PF3D7_1303900 GINS subunit domain-containing protein in Plasmodium falciparum

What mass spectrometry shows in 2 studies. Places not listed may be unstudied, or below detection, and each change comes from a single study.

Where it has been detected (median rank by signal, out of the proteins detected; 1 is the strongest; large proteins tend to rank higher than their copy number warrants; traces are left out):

- stage V gametocytes  no. 1300 of 2300 (1 study)

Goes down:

- GID1 knockout vs wild type — Plasmodium falciparum parasites in cultured human red blood cells, whole cell lysate — 4.8x (n=5)
- DPL deletion vs wild type, day 6 — Plasmodium falciparum IGP2 gametocytes in cultured human red blood cells — 3.1x (n=4)
- DPL deletion vs wild type, day 9 — Plasmodium falciparum IGP2 gametocytes in cultured human red blood cells — 9.2x (n=4)
- DPL deletion vs wild type, day 12 — Plasmodium falciparum IGP2 gametocytes in cultured human red blood cells — 15x (n=4)